Title: PLEOSDRAFT_1066284 Mitochondrial carrier, Pleurotus ostreatus

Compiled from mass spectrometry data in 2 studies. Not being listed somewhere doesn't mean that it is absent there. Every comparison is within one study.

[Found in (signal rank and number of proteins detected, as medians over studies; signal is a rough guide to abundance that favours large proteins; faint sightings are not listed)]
cultured cells — rank 2000 of 3900 (1 study)

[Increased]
xylose only vs glucose only as carbon source [Pleurotus ostreatus mycelium grown in submerged culture]: 3.1× (n=2)
30% glucose/70% xylose vs glucose only as carbon source [Pleurotus ostreatus mycelium grown in submerged culture]: 1.9× (n=2)